**Felis catus AGPS – Alkylglycerone-phosphate synthase [A0ABI7ZJ06]**

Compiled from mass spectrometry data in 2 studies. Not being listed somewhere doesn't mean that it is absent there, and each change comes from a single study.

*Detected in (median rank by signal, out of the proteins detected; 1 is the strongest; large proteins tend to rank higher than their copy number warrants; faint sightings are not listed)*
- renal cortex [no. 330 of 2600 (1 study)]
- renal medulla [no. 880 of 2400 (1 study)]
- oocytes [no. 1700 of 3200 (1 study)]